malectin (XP_001928729.1) in Sus scrofa

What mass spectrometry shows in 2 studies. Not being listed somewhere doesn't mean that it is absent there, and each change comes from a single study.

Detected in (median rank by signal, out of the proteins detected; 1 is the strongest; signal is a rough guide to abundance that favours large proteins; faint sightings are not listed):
• biceps femoris muscle [rank 420 of 910 (1 study)]
• triceps brachii muscle [rank 490 of 950 (1 study)]
• skeletal muscle (upper arm) [rank 660 of 1600 (1 study)]
• skeletal muscle (thigh) [rank 760 of 1700 (1 study)]
• skeletal muscle [rank 920 of 2100 (1 study)]
• muscle satellite cells [rank 1500 of 2700 (1 study)]